Title: atp5pf (ATP synthase-coupling factor 6, mitochondrial) in Danio rerio

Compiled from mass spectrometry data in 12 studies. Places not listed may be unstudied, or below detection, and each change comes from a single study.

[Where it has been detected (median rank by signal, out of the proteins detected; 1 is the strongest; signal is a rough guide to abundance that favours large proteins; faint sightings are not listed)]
- telencephalon | #38 of 420 (2 studies, 12 to 65)
- medulla oblongata | #47 of 580 (1 study)
- liver | #160 of 5200 (1 study)
- tectum and habenula | #62 of 720 (1 study)
- eye | #170 of 2700 (1 study)
- heart | #180 of 1200 (1 study)
- heart atrium | #160 of 830 (1 study)
- embryo | #240 of 1500 (3 studies, 210 to 520)
- testis | #570 of 1100 (1 study)
- sperm | #1200 of 4700 (1 study)
- PAC2 cells | #2800 of 6400 (1 study)

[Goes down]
- whole eyes of adult zebrafish; bbs1 knockout vs wild type: 2.1x (n=4)